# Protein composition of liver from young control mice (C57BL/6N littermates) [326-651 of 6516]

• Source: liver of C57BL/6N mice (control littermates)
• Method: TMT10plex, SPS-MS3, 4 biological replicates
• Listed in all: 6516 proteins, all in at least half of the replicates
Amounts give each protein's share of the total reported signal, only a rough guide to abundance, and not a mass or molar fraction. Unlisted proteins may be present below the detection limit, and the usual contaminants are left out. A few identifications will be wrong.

| gene | accession | description | share (%) |
| --- | --- | --- | --- |
| Prdx4 | O08807 | Peroxiredoxin-4 | 0.057 |
| Clta | O08585 | Clathrin light chain A | 0.057 |
| Rplp0 | P14869 | Large ribosomal subunit protein uL10 | 0.057 |
| Utrn | E9Q6R7 | Utrophin | 0.057 |
| H1-5 | P43276 | Histone H1.5 | 0.056 |
| Psmd11 | Q8BG32 | 26S proteasome non-ATPase regulatory subunit 11 | 0.056 |
| Acads | Q07417 | Short-chain specific acyl-CoA dehydrogenase, mitochondrial | 0.056 |
| Gstm1 | P10649 | Glutathione S-transferase Mu 1 | 0.056 |
| Nudc | O35685 | Nuclear migration protein nudC | 0.056 |
| Ephx2 | P34914 | Bifunctional epoxide hydrolase 2 | 0.056 |
| Pgrmc1 | O55022 | Membrane-associated progesterone receptor component 1 | 0.056 |
| Rpl28 | P41105 | Large ribosomal subunit protein eL28 | 0.056 |
| Dnajc3 | Q91YW3 | DnaJ homolog subfamily C member 3 | 0.056 |
| Bphl | Q8R164 | Serine hydrolase BPHL | 0.055 |
| Akr1a1 | Q9JII6 | Aldo-keto reductase family 1 member A1 | 0.055 |
| Pa2g4 | P50580 | Proliferation-associated protein 2G4 | 0.055 |
| Cttn | Q60598 | Src substrate cortactin | 0.055 |
| Gk | Q64516 | Glycerol kinase | 0.055 |
| Ptbp1 | P17225 | Polypyrimidine tract-binding protein 1 | 0.055 |
| Sod2 | P09671 | Superoxide dismutase [Mn], mitochondrial | 0.055 |
| Pkm | P52480 | Pyruvate kinase PKM | 0.055 |
| Hist2h2aa1/H2ac20 | Q6GSS7 | Histone H2A type 2-A | 0.055 |
| Snx2 | Q9CWK8 | Sorting nexin-2 | 0.055 |
| Hmgcl | P38060 | Hydroxymethylglutaryl-CoA lyase, mitochondrial | 0.055 |
| Ctnnd1 | P30999 | Catenin delta-1 | 0.055 |
| Rpl18 | P35980 | Large ribosomal subunit protein eL18 | 0.055 |
| Dnaja1 | P63037 | DnaJ homolog subfamily A member 1 | 0.055 |
| Ndufs2 | Q91WD5 | NADH dehydrogenase [ubiquinone] iron-sulfur protein 2, mitochondrial | 0.055 |
| Anxa5 | P48036 | Annexin A5 | 0.055 |
| Cox7a2 | P48771 | Cytochrome c oxidase subunit 7A2, mitochondrial | 0.055 |
| Ech1 | O35459 | Delta(3,5)-Delta(2,4)-dienoyl-CoA isomerase, mitochondrial | 0.054 |
| Spta1 | P08032 | Spectrin alpha chain, erythrocytic 1 | 0.054 |
| Cnn3 | Q9DAW9 | Calponin-3 | 0.054 |
| Grhpr | Q91Z53 | Glyoxylate reductase/hydroxypyruvate reductase | 0.054 |
| Ftcd | Q91XD4 | Formimidoyltransferase-cyclodeaminase | 0.054 |
| Krt20 | Q9D312 | Keratin, type I cytoskeletal 20 | 0.054 |
| Papss2 | O88428 | Bifunctional 3'-phosphoadenosine 5'-phosphosulfate synthase 2 | 0.053 |
| Canx | P35564 | Calnexin | 0.053 |
| Fus | P56959 | RNA-binding protein FUS | 0.053 |
| Sptb | P15508 | Spectrin beta chain, erythrocytic | 0.053 |
| Mia3 | Q8BI84 | Transport and Golgi organization protein 1 homolog | 0.053 |
| Arfgap2 | Q99K28 | ADP-ribosylation factor GTPase-activating protein 2 | 0.053 |
| Pgam1 | Q9DBJ1 | Phosphoglycerate mutase 1 | 0.053 |
| Rpl9 | P51410 | Large ribosomal subunit protein uL6 | 0.052 |
| Myo18a | Q9JMH9 | Unconventional myosin-XVIIIa | 0.052 |
| Cisd1 | Q91WS0 | CDGSH iron-sulfur domain-containing protein 1 | 0.052 |
| Trim28 | Q62318 | Transcription intermediary factor 1-beta | 0.052 |
| Tgm2 | P21981 | Protein-glutamine gamma-glutamyltransferase 2 | 0.052 |
| Rai14 | Q9EP71 | Ankycorbin | 0.052 |
| Khsrp | Q3U0V1 | Far upstream element-binding protein 2 | 0.052 |
| Vars1 | Q9Z1Q9 | Valine--tRNA ligase | 0.052 |
| Serpinc1 | P32261 | Antithrombin-III | 0.052 |
| Gstp1/Gstp2 | P19157 | Glutathione S-transferase P 1 | 0.052 |
| Rpl13a | P19253 | Large ribosomal subunit protein uL13 | 0.052 |
| Raly | Q64012 | RNA-binding protein Raly | 0.052 |
| Cct8 | P42932 | T-complex protein 1 subunit theta | 0.052 |
| Psmc3 | O88685 | 26S proteasome regulatory subunit 6A | 0.052 |
| Ahsg | P29699 | Alpha-2-HS-glycoprotein | 0.052 |
| Cct3 | P80318 | T-complex protein 1 subunit gamma | 0.052 |
| Gatd3 | Q9D172 | Glutamine amidotransferase-like class 1 domain-containing protein 3, mitochondrial | 0.051 |
| Cluh | Q5SW19 | Clustered mitochondria protein homolog | 0.051 |
| Txndc5 | Q91W90 | Thioredoxin domain-containing protein 5 | 0.051 |
| Ran | P62827 | GTP-binding nuclear protein Ran | 0.051 |
| Cgn | P59242 | Cingulin | 0.051 |
| Psma1 | Q9R1P4 | Proteasome subunit alpha type-1 | 0.051 |
| Ganab | Q8BHN3 | Neutral alpha-glucosidase AB | 0.051 |
| Rps20 | P60867 | Small ribosomal subunit protein uS10 | 0.051 |
| Cbr1 | P48758 | Carbonyl reductase [NADPH] 1 | 0.051 |
| Mccc1 | Q99MR8 | Methylcrotonoyl-CoA carboxylase subunit alpha, mitochondrial | 0.051 |
| Rpl23 | P62830 | Large ribosomal subunit protein uL14 | 0.051 |
| Prdx5 | P99029 | Peroxiredoxin-5, mitochondrial | 0.05 |
| Hal | P35492 | Histidine ammonia-lyase | 0.05 |
| Smc3 | Q9CW03 | Structural maintenance of chromosomes protein 3 | 0.05 |
| Hpx | Q91X72 | Hemopexin | 0.05 |
| Rpl13 | P47963 | Large ribosomal subunit protein eL13 | 0.05 |
| Gpd2 | Q64521 | Glycerol-3-phosphate dehydrogenase, mitochondrial | 0.05 |
| Pccb | Q99MN9 | Propionyl-CoA carboxylase beta chain, mitochondrial | 0.05 |
| Erp29 | P57759 | Endoplasmic reticulum resident protein 29 | 0.05 |
| Prrc2c | Q3TLH4 | Protein PRRC2C | 0.05 |
| Mybbp1a | Q7TPV4 | Myb-binding protein 1A | 0.049 |
| Aldh9a1 | Q9JLJ2 | 4-trimethylaminobutyraldehyde dehydrogenase | 0.049 |
| Kyat3 | Q71RI9 | Kynurenine--oxoglutarate transaminase 3 | 0.049 |
| Ddx1 | Q91VR5 | ATP-dependent RNA helicase DDX1 | 0.049 |
| Rps18 | P62270 | Small ribosomal subunit protein uS13 | 0.049 |
| Ddah1 | Q9CWS0 | N(G),N(G)-dimethylarginine dimethylaminohydrolase 1 | 0.049 |
| Lima1 | Q9ERG0 | LIM domain and actin-binding protein 1 | 0.049 |
| Kif5b | Q61768 | Kinesin-1 heavy chain | 0.049 |
| Cald1 | E9QA15 | Caldesmon 1 | 0.049 |
| Trap1 | Q9CQN1 | Heat shock protein 75 kDa, mitochondrial | 0.049 |
| Tjp2 | Q9Z0U1 | Tight junction protein 2 | 0.049 |
| Fmo5 | P97872 | Flavin-containing monooxygenase 5 | 0.049 |
| Myh11 | O08638 | Myosin-11 | 0.049 |
| Clpx | Q9JHS4 | ATP-dependent clpX-like chaperone, mitochondrial | 0.049 |
| Cox5a | P12787 | Cytochrome c oxidase subunit 5A, mitochondrial | 0.049 |
| Ddx46 | Q569Z5 | Probable ATP-dependent RNA helicase DDX46 | 0.049 |
| Tcerg1 | Q8CGF7 | Transcription elongation regulator 1 | 0.048 |
| Acsl5 | Q8JZR0 | Long-chain-fatty-acid--CoA ligase 5 | 0.048 |
| Pdhb | Q9D051 | Pyruvate dehydrogenase E1 component subunit beta, mitochondrial | 0.048 |
| Uso1 | Q9Z1Z0 | General vesicular transport factor p115 | 0.048 |
| Hspg2 | Q05793 | Basement membrane-specific heparan sulfate proteoglycan core protein | 0.048 |
| Cbx1 | P83917 | Chromobox protein homolog 1 | 0.048 |
| Hp1bp3 | Q3TEA8 | Heterochromatin protein 1-binding protein 3 | 0.048 |
| Gtf2i | Q9ESZ8 | General transcription factor II-I | 0.048 |
| Gpi | P06745 | Glucose-6-phosphate isomerase | 0.048 |
| Psmc5 | P62196 | 26S proteasome regulatory subunit 8 | 0.048 |
| Ak3 | Q9WTP7 | GTP:AMP phosphotransferase AK3, mitochondrial | 0.048 |
| Ndufs1 | Q91VD9 | NADH-ubiquinone oxidoreductase 75 kDa subunit, mitochondrial | 0.048 |
| Dhx9 | E9QNN1 | ATP-dependent RNA helicase A | 0.047 |
| Anxa2 | P07356 | Annexin A2 | 0.047 |
| Cct7 | P80313 | T-complex protein 1 subunit eta | 0.047 |
| Ndufa7 | Q9Z1P6 | NADH dehydrogenase [ubiquinone] 1 alpha subcomplex subunit 7 | 0.047 |
| Rpl26 | P61255 | Large ribosomal subunit protein uL24 | 0.047 |
| Acsm3 | Q3UNX5 | Acyl-coenzyme A synthetase ACSM3, mitochondrial | 0.047 |
| Aldh3a2 | P47740 | Aldehyde dehydrogenase family 3 member A2 | 0.047 |
| Cct6a | P80317 | T-complex protein 1 subunit zeta | 0.047 |
| Prdx2 | Q61171 | Peroxiredoxin-2 | 0.047 |
| Rmdn1 | Q9DCV4 | Regulator of microtubule dynamics protein 1 | 0.047 |
| Bcap31 | Q61335 | B-cell receptor-associated protein 31 | 0.047 |
| Mov10 | P23249 | Putative helicase MOV-10 | 0.046 |
| Srp72 | F8VQC1 | Signal recognition particle subunit SRP72 | 0.046 |
| Trip11 | E9Q512 | Thyroid hormone receptor interactor 11 | 0.046 |
| Hagh | Q99KB8 | Hydroxyacylglutathione hydrolase, mitochondrial | 0.046 |
| Dars1 | Q922B2 | Aspartate--tRNA ligase, cytoplasmic | 0.046 |
| Hacl1 | Q9QXE0 | 2-hydroxyacyl-CoA lyase 1 | 0.046 |
| Ube2l3 | P68037 | Ubiquitin-conjugating enzyme E2 L3 | 0.045 |
| Eppk1 | Q8R0W0 | Epiplakin | 0.045 |
| Shmt1 | P50431 | Serine hydroxymethyltransferase, cytosolic | 0.045 |
| Crot | Q9DC50 | Peroxisomal carnitine O-octanoyltransferase | 0.045 |
| Mrpl12 | Q9DB15 | Large ribosomal subunit protein bL12m | 0.045 |
| Gcn1 | E9PVA8 | Stalled ribosome sensor GCN1 | 0.045 |
| Adh5 | P28474 | Alcohol dehydrogenase class-3 | 0.045 |
| Snca | O55042 | Alpha-synuclein | 0.045 |
| Sumo2 | P61957 | Small ubiquitin-related modifier 2 | 0.045 |
| Cyp2e1 | Q05421 | Cytochrome P450 2E1 | 0.045 |
| Hint2 | Q9D0S9 | Adenosine 5'-monophosphoramidase HINT2 | 0.045 |
| Kng1 | O08677 | Kininogen-1 | 0.044 |
| Itih4 | E9PVD2 | Inter alpha-trypsin inhibitor, heavy chain 4 | 0.044 |
| Pklr | P53657 | Pyruvate kinase PKLR | 0.044 |
| Sec31a | Q3UPL0 | Protein transport protein Sec31A | 0.044 |
| Dpyd | Q8CHR6 | Dihydropyrimidine dehydrogenase [NADP(+)] | 0.044 |
| Mrps22 | Q9CXW2 | Small ribosomal subunit protein mS22 | 0.044 |
| Cyp2d26 | Q8CIM7 | Cytochrome P450 2D26 | 0.044 |
| Cpt1a | P97742 | Carnitine O-palmitoyltransferase 1, liver isoform | 0.044 |
| Akr1d1 | Q8VCX1 | Aldo-keto reductase family 1 member D1 | 0.043 |
| Rpl31 | P62900 | Large ribosomal subunit protein eL31 | 0.043 |
| Psma7 | Q9Z2U0 | Proteasome subunit alpha type-7 | 0.043 |
| A1cf | Q5YD48 | APOBEC1 complementation factor | 0.043 |
| Ppid | Q9CR16 | Peptidyl-prolyl cis-trans isomerase D | 0.043 |
| Atp1a1 | Q8VDN2 | Sodium/potassium-transporting ATPase subunit alpha-1 | 0.043 |
| Eif3b | Q8JZQ9 | Eukaryotic translation initiation factor 3 subunit B | 0.043 |
| Acat3 | Q80X81 | Acetyl-Coenzyme A acetyltransferase 3 | 0.043 |
| Rbmx | Q9WV02 | RNA-binding motif protein, X chromosome | 0.043 |
| Fabp2 | P55050 | Fatty acid-binding protein, intestinal | 0.043 |
| Gc | P21614 | Vitamin D-binding protein | 0.043 |
| Aars1 | Q8BGQ7 | Alanine--tRNA ligase, cytoplasmic | 0.043 |
| Cth | Q8VCN5 | Cystathionine gamma-lyase | 0.043 |
| Arcn1 | Q5XJY5 | Coatomer subunit delta | 0.042 |
| Sult1a1 | E9QNL5 | Sulfotransferase | 0.042 |
| Eif3c | Q8R1B4 | Eukaryotic translation initiation factor 3 subunit C | 0.042 |
| Naprt | Q8CC86 | Nicotinate phosphoribosyltransferase | 0.042 |
| Copa | Q8CIE6 | Coatomer subunit alpha | 0.042 |
| Ndufv1 | Q91YT0 | NADH dehydrogenase [ubiquinone] flavoprotein 1, mitochondrial | 0.042 |
| Pitpnb | P53811 | Phosphatidylinositol transfer protein beta isoform | 0.042 |
| Rpl8 | P62918 | Large ribosomal subunit protein uL2 | 0.042 |
| Bzw1 | Q9CQC6 | eIF5-mimic protein 2 | 0.042 |
| Tcp1 | P11983 | T-complex protein 1 subunit alpha | 0.042 |
| Hebp1 | Q9R257 | Heme-binding protein 1 | 0.042 |
| Ces1 | Q8VCC2 | Liver carboxylesterase 1 | 0.042 |
| Rida | P52760 | 2-iminobutanoate/2-iminopropanoate deaminase | 0.042 |
| Gulo | P58710 | L-gulonolactone oxidase | 0.042 |
| Fgb | Q8K0E8 | Fibrinogen beta chain | 0.042 |
| Dbnl | Q62418 | Drebrin-like protein | 0.042 |
| Mmut | P16332 | Methylmalonyl-CoA mutase, mitochondrial | 0.041 |
| Acin1 | Q9JIX8 | Apoptotic chromatin condensation inducer in the nucleus | 0.041 |
| Chd4 | Q6PDQ2 | Chromodomain-helicase-DNA-binding protein 4 | 0.041 |
| Matr3 | Q8K310 | Matrin-3 | 0.041 |
| Gclc | P97494 | Glutamate--cysteine ligase catalytic subunit | 0.041 |
| Tars1 | Q9D0R2 | Threonine--tRNA ligase 1, cytoplasmic | 0.041 |
| Clint1 | Q99KN9 | Clathrin interactor 1 | 0.041 |
| Hmgb2 | P30681 | High mobility group protein B2 | 0.041 |
| Parp1 | P11103 | Poly [ADP-ribose] polymerase 1 | 0.041 |
| Actr2 | P61161 | Actin-related protein 2 | 0.041 |
| Cyb5r3 | Q9DCN2 | NADH-cytochrome b5 reductase 3 | 0.041 |
| Ugt2b34 | Q8K154 | UDP-glucuronosyltransferase | 0.041 |
| Ppp2r1a | Q76MZ3 | Serine/threonine-protein phosphatase 2A 65 kDa regulatory subunit A alpha isoform | 0.041 |
| Gspt1 | Q8R050 | Eukaryotic peptide chain release factor GTP-binding subunit ERF3A | 0.041 |
| Rpl22 | P67984 | Large ribosomal subunit protein eL22 | 0.041 |
| Rps15 | P62843 | Small ribosomal subunit protein uS19 | 0.041 |
| Thrap3 | Q569Z6 | Thyroid hormone receptor-associated protein 3 | 0.041 |
| Agxt2 | Q3UEG6 | Alanine--glyoxylate aminotransferase 2, mitochondrial | 0.04 |
| Cobll1 | B1AZ15 | Cobl-like 1 | 0.04 |
| Sqor | Q9R112 | Sulfide:quinone oxidoreductase, mitochondrial | 0.04 |
| Fam136a | Q9CR98 | Protein FAM136A | 0.04 |
| Ap2b1 | Q9DBG3 | AP-2 complex subunit beta | 0.04 |
| Ubap2l | Q80X50 | Ubiquitin-associated protein 2-like | 0.04 |
| Ndufv2 | Q9D6J6 | NADH dehydrogenase [ubiquinone] flavoprotein 2, mitochondrial | 0.04 |
| Aspdh | Q9DCQ2 | Aspartate dehydrogenase domain-containing protein | 0.04 |
| Rps9 | Q6ZWN5 | Small ribosomal subunit protein uS4 | 0.04 |
| Rps14 | P62264 | Small ribosomal subunit protein uS11 | 0.04 |
| Vdac1 | Q60932 | Non-selective voltage-gated ion channel VDAC1 | 0.04 |
| Itgb1 | P09055 | Integrin beta-1 | 0.04 |
| Calu | O35887 | Calumenin | 0.04 |
| Dhrs1 | Q99L04 | Dehydrogenase/reductase SDR family member 1 | 0.04 |
| Gcdh | Q60759 | Glutaryl-CoA dehydrogenase, mitochondrial | 0.04 |
| Sf3a1 | Q8K4Z5 | Splicing factor 3A subunit 1 | 0.04 |
| Cdc42bpb | Q7TT50 | Serine/threonine-protein kinase MRCK beta | 0.039 |
| Rpl27a | P14115 | Large ribosomal subunit protein uL15 | 0.039 |
| Eci1 | P42125 | Enoyl-CoA delta isomerase 1, mitochondrial | 0.039 |
| Cyp2c70 | Q91W64 | Cytochrome P450 2C70 | 0.039 |
| Lars1 | Q8BMJ2 | Leucine--tRNA ligase, cytoplasmic | 0.039 |
| Amdhd1 | Q9DBA8 | Probable imidazolonepropionase | 0.039 |
| Ugt1a1 | Q63886 | UDP-glucuronosyltransferase 1A1 | 0.039 |
| Ckap4 | Q8BMK4 | Cytoskeleton-associated protein 4 | 0.039 |
| Uggt1 | Q6P5E4 | UDP-glucose:glycoprotein glucosyltransferase 1 | 0.039 |
| Acly | Q91V92 | ATP-citrate synthase | 0.039 |
| Glo1 | Q9CPU0 | Lactoylglutathione lyase | 0.039 |
| Erc1 | Q99MI1 | ELKS/Rab6-interacting/CAST family member 1 | 0.038 |
| Dctn1 | O08788 | Dynactin subunit 1 | 0.038 |
| Apool | Q78IK4 | MICOS complex subunit Mic27 | 0.038 |
| Ube2n | P61089 | Ubiquitin-conjugating enzyme E2 N | 0.038 |
| Fkbp11 | Q9D1M7 | Peptidyl-prolyl cis-trans isomerase FKBP11 | 0.038 |
| Inmt | P40936 | Indolethylamine N-methyltransferase | 0.038 |
| Tnks1bp1 | P58871 | 182 kDa tankyrase-1-binding protein | 0.038 |
| Arpc5 | Q9CPW4 | Actin-related protein 2/3 complex subunit 5 | 0.038 |
| Por | P37040 | NADPH--cytochrome P450 reductase | 0.038 |
| Cyb5a | P56395 | Cytochrome b5 | 0.038 |
| Cd2ap | Q9JLQ0 | CD2-associated protein | 0.038 |
| Rbm14 | Q8C2Q3 | RNA-binding protein 14 | 0.038 |
| Epb41l2 | O70318 | Band 4.1-like protein 2 | 0.038 |
| Lmnb2 | P21619 | Lamin-B2 | 0.038 |
| Upf1 | Q9EPU0 | Regulator of nonsense transcripts 1 | 0.038 |
| Suox | Q8R086 | Sulfite oxidase, mitochondrial | 0.038 |
| Larp1 | Q6ZQ58 | La-related protein 1 | 0.038 |
| Lpp | Q8BFW7 | Lipoma-preferred partner homolog | 0.038 |
| Golga4 | Q91VW5 | Golgin subfamily A member 4 | 0.037 |
| Ces2g | E9PV38 | Carboxylic ester hydrolase | 0.037 |
| Sf3b1 | Q99NB9 | Splicing factor 3B subunit 1 | 0.037 |
| Ndrg2 | Q9QYG0 | Protein NDRG2 | 0.037 |
| Tln2 | Q71LX4 | Talin-2 | 0.037 |
| Taok3 | Q8BYC6 | Serine/threonine-protein kinase TAO3 | 0.037 |
| Eef1d | P57776 | Elongation factor 1-delta | 0.037 |
| Myh14 | Q6URW6 | Myosin-14 | 0.037 |
| Lta4h | P24527 | Leukotriene A-4 hydrolase | 0.037 |
| Eif4a3 | Q91VC3 | Eukaryotic initiation factor 4A-III | 0.037 |
| Kxd1 | E9Q4P0 | KxDL motif-containing protein 1 | 0.037 |
| Myl6 | Q60605 | Myosin light polypeptide 6 | 0.037 |
| Tpt1 | P63028 | Translationally-controlled tumor protein | 0.037 |
| Gdi2 | Q61598 | Rab GDP dissociation inhibitor beta | 0.037 |
| Atp6v1e1 | P50518 | V-type proton ATPase subunit E 1 | 0.037 |
| Stmn1 | P54227 | Stathmin | 0.037 |
| Cct4 | P80315 | T-complex protein 1 subunit delta | 0.037 |
| Pmm2 | Q9Z2M7 | Phosphomannomutase 2 | 0.037 |
| Psmc1 | P62192 | 26S proteasome regulatory subunit 4 | 0.036 |
| Idh3a | Q9D6R2 | Isocitrate dehydrogenase [NAD] subunit alpha, mitochondrial | 0.036 |
| Ubtf | P25976 | Nucleolar transcription factor 1 | 0.036 |
| Srsf1 | Q6PDM2 | Serine/arginine-rich splicing factor 1 | 0.036 |
| Acsf2 | Q8VCW8 | Medium-chain acyl-CoA ligase ACSF2, mitochondrial | 0.036 |
| Eif3i | Q9QZD9 | Eukaryotic translation initiation factor 3 subunit I | 0.036 |
| Septin9 | Q80UG5 | Septin-9 | 0.036 |
| Pygb | Q8CI94 | Glycogen phosphorylase, brain form | 0.036 |
| Cdc5l | Q6A068 | Cell division cycle 5-like protein | 0.036 |
| Man2b1 | O09159 | Lysosomal alpha-mannosidase | 0.036 |
| Rpl15 | Q9CZM2 | Large ribosomal subunit protein eL15 | 0.036 |
| Galk1 | Q9R0N0 | Galactokinase | 0.036 |
| Ddx17 | Q501J6 | Probable ATP-dependent RNA helicase DDX17 | 0.036 |
| Gls2 | Q571F8 | Glutaminase liver isoform, mitochondrial | 0.036 |
| Wdr1 | O88342 | WD repeat-containing protein 1 | 0.036 |
| Psma2 | P49722 | Proteasome subunit alpha type-2 | 0.036 |
| Ilf3 | Q9Z1X4 | Interleukin enhancer-binding factor 3 | 0.036 |
| Coro1c | Q9WUM4 | Coronin-1C | 0.036 |
| Lrrc59 | Q922Q8 | Leucine-rich repeat-containing protein 59 | 0.036 |
| Opa1 | P58281 | Dynamin-like GTPase OPA1, mitochondrial | 0.036 |
| Ehd1 | Q9WVK4 | EH domain-containing protein 1 | 0.036 |
| Col1a2 | Q01149 | Collagen alpha-2(I) chain | 0.035 |
| Gpt | Q8QZR5 | Alanine aminotransferase 1 | 0.035 |
| Acox2 | Q9QXD1 | Peroxisomal acyl-coenzyme A oxidase 2 | 0.035 |
| Hnrnpf | Q9Z2X1 | Heterogeneous nuclear ribonucleoprotein F | 0.035 |
| Got1 | P05201 | Aspartate aminotransferase, cytoplasmic | 0.035 |
| Gstm2 | P15626 | Glutathione S-transferase Mu 2 | 0.035 |
| Golga2 | Q921M4 | Golgin subfamily A member 2 | 0.035 |
| Srp54 | P14576 | Signal recognition particle subunit SRP54 | 0.035 |
| Septin7 | O55131 | Septin-7 | 0.035 |
| Akap9 | Q70FJ1 | A-kinase anchor protein 9 | 0.035 |
| Myl12b | Q3THE2 | Myosin regulatory light chain 12B | 0.035 |
| Acaa1b | Q8VCH0 | 3-ketoacyl-CoA thiolase B, peroxisomal | 0.034 |
| Rpl30 | P62889 | Large ribosomal subunit protein eL30 | 0.034 |
| Nmt1 | O70310 | Glycylpeptide N-tetradecanoyltransferase 1 | 0.034 |
| Gstk1 | Q9DCM2 | Glutathione S-transferase kappa 1 | 0.034 |
| Mylk | Q6PDN3 | Myosin light chain kinase, smooth muscle | 0.034 |
| Col6a1 | Q04857 | Collagen alpha-1(VI) chain | 0.034 |
| Ccdc93 | Q7TQK5 | Coiled-coil domain-containing protein 93 | 0.034 |
| Npm1 | Q61937 | Nucleophosmin | 0.034 |
| RTRAF | Q9CQE8 | RNA transcription, translation and transport factor protein | 0.034 |
| Tardbp | Q921F2 | TAR DNA-binding protein 43 | 0.034 |
| Hsd17b8 | P50171 | (3R)-3-hydroxyacyl-CoA dehydrogenase | 0.034 |
| Fubp1 | Q91WJ8 | Far upstream element-binding protein 1 | 0.034 |
| Tra2b | P62996 | Transformer-2 protein homolog beta | 0.034 |
| Itsn1 | E9Q3I4 | Intersectin-1 | 0.034 |
| Atp1a2 | Q6PIE5 | Sodium/potassium-transporting ATPase subunit alpha-2 | 0.034 |
| Ddx19a | Q61655 | ATP-dependent RNA helicase DDX19A | 0.034 |
| Asph | Q8BSY0 | Aspartyl/asparaginyl beta-hydroxylase | 0.034 |
| Copb1 | Q9JIF7 | Coatomer subunit beta | 0.034 |
| Atp5pb | Q9CQQ7 | ATP synthase peripheral stalk subunit b, mitochondrial | 0.034 |
| Dnm1l | Q8K1M6 | Dynamin-1-like protein | 0.034 |
| Cpox | P36552 | Oxygen-dependent coproporphyrinogen-III oxidase, mitochondrial | 0.034 |
| Top1 | Q04750 | DNA topoisomerase 1 | 0.034 |
| Rpl24 | Q8BP67 | Large ribosomal subunit protein eL24 | 0.034 |
| Snx5 | Q9D8U8 | Sorting nexin-5 | 0.034 |
| Nsfl1c | Q9CZ44 | NSFL1 cofactor p47 | 0.033 |
| Prpf40a | Q9R1C7 | Pre-mRNA-processing factor 40 homolog A | 0.033 |
| Pdia6 | Q3TML0 | Protein disulfide-isomerase A6 | 0.033 |
| Rpl18a | P62717 | Large ribosomal subunit protein eL20 | 0.033 |
| Ppp1r7 | Q3UM45 | Protein phosphatase 1 regulatory subunit 7 | 0.033 |
| Ndufc2 | Q9CQ54 | NADH dehydrogenase [ubiquinone] 1 subunit C2 | 0.033 |
| Twf1 | Q91YR1 | Twinfilin-1 | 0.033 |
| Sarnp | Q9D1J3 | SAP domain-containing ribonucleoprotein | 0.033 |
| Cars1 | Q9ER72 | Cysteine--tRNA ligase, cytoplasmic | 0.033 |
| Acp1 | Q9D358 | Low molecular weight phosphotyrosine protein phosphatase | 0.033 |
| Ktn1 | Q61595 | Kinectin | 0.033 |
| Fxr1 | Q61584 | RNA-binding protein FXR1 | 0.033 |
| Eef1g | Q9D8N0 | Elongation factor 1-gamma | 0.033 |
| Nsf | P46460 | Vesicle-fusing ATPase | 0.033 |
| Slk | O54988 | STE20-like serine/threonine-protein kinase | 0.033 |
| Baiap2 | B1AZ46 | BAR/IMD domain-containing adapter protein 2 | 0.033 |
| Csde1 | Q91W50 | Cold shock domain-containing protein E1 | 0.033 |
| Iigp1 | Q9QZ85 | Interferon-inducible GTPase 1 | 0.033 |